Precursor of the S-layer proteins (slpA) in Clostridioides difficile

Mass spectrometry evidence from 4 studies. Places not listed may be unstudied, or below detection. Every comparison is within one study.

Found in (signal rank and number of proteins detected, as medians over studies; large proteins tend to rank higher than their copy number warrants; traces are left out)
cultured cells	rank 4 of 1600 (3 studies, 2 to 88)
cultured cells (Clostridioides difficile with Agathobacter rectalis)	rank 65 of 1700 (1 study)

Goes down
co-culture with Agathobacter rectalis vs mono-culture, in Clostridioides difficile 630 grown anaerobically in mGAM medium: 6.2x (n=4)
spores vs vegetative cells, in spores of Clostridioides difficile 630 vs vegetative cells of Clostridioides difficile 630 grown in culture: 11x (n=3)